**PE P-37:6**

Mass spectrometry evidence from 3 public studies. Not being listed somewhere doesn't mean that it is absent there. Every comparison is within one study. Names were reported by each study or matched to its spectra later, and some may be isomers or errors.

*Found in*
blood plasma (Homo sapiens); 2 studies
umbilical cord blood plasma (Homo sapiens); 1 study
cord blood plasma (Homo sapiens); 1 study
frontal cortex (Homo sapiens); 1 study

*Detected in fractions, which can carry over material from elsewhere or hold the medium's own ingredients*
frontal cortex, extracellular vesicles (Homo sapiens); 1 study